Title: PF3D7_0918800 – Dihydrouridine synthase, putative in Plasmodium falciparum

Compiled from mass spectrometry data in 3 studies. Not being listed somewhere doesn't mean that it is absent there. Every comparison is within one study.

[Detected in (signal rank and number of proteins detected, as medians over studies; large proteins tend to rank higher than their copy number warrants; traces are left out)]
stage V gametocytes | rank 1200 of 2300 (1 study)
asexual blood stage (Plasmodium falciparum with Homo sapiens) | rank 3100 of 5900 (1 study)
cultured cells | rank 2700 of 4100 (1 study)